**Uncharacterized protein (CTHT_0023960), Chaetomium thermophilum [G0S537]**

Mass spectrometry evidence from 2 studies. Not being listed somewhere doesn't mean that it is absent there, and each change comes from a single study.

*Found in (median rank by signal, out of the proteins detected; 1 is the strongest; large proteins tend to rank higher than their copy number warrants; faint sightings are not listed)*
- cultured cells  #1600 of 5000 (1 study)

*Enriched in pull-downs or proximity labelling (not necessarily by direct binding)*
- SND3-TwinStrep/CCDC47-FLAG pull-down vs wild-type control pull-down [anti-FLAG pull-downs from Chaetomium thermophilum membranes]: quantified only in SND3/CCDC47 IP (n=4)
- SND3-TwinStrep/CCDC47-FLAG pull-down vs wild-type control pull-down, both in the ribosome-pellet fraction [ribosome-pellet fraction of anti-FLAG pull-downs from Chaetomium thermophilum membranes]: quantified only in SND3/CCDC47 pellet (n=4)